glnS (Glutamine--tRNA ligase), Akkermansia muciniphila

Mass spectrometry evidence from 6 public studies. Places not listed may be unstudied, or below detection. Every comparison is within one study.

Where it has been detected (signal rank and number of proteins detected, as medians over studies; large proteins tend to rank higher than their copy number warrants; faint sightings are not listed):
* cultured cells: rank 190 of 1400 (4 studies, 110 to 300)
* feces (Mus musculus with Bacteroides caecimuris with Akkermansia muciniphila): rank 1500 of 3900 (1 study)

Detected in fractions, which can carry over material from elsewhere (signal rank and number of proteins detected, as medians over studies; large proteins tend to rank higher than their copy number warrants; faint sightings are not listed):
* cultured cells, EV-free supernatant: rank 160 of 1000 (1 study)

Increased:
* added Akkermansia muciniphila vs Bacteroides caecimuris alone, in control mice — feces of gnotobiotic mice colonized with Bacteroides caecimuris — quantified only in wild type, +Akkermansia (n=6)
* added Akkermansia muciniphila vs Bacteroides caecimuris alone, in Hsp60-deleted mice — feces of gnotobiotic mice colonized with Bacteroides caecimuris — quantified only in Hsp60 deletion, +Akkermansia (n=6)

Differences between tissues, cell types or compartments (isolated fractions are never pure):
* extracellular vesicles vs EV-free supernatant — secreted fractions of Akkermansia muciniphila culture medium — 14× lower (n=3)